# ENPP2, Autotaxin, Bos taurus

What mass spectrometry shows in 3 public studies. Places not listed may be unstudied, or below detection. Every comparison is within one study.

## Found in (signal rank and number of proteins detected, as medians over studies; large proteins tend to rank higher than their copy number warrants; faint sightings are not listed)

- vitreous humor — no. 130 of 1200 (1 study)

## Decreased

- TNFα/IL-6/sIL-6R cytokines vs untreated [culture medium of knee articular cartilage explants from 1-2-week-old calves]: 2.7-fold (n=3)
- dexamethasone vs untreated [culture medium of knee articular cartilage explants from 1-2-week-old calves]: 1.8-fold (n=3)
- dexamethasone vs none, both with injury plus cytokines [culture medium of knee articular cartilage explants from 1-2-week-old calves]: 2.7-fold (n=3)
- heat inactivation after EV depletion vs no heat inactivation [small extracellular vesicles isolated by ultracentrifugation from foetal bovine serum]: 1.9-fold (n=3)
- heat inactivation after EV depletion vs heat inactivation before EV depletion [small extracellular vesicles isolated by ultracentrifugation from foetal bovine serum]: 1.9-fold (n=3)